## HIST1H2BC Histone H2B in Homo sapiens [B2R4S9]

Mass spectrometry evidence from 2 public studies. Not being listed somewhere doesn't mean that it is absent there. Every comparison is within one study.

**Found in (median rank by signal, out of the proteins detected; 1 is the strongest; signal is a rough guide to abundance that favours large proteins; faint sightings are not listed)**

- SQ20B cells; #550 of 3200 (1 study)
- SCC61 cells; #860 of 3300 (1 study)

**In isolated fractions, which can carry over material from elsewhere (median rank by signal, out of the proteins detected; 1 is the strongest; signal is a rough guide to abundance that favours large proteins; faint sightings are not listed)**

- RL95-2 cells, extracellular vesicles; #6 of 1400 (1 study)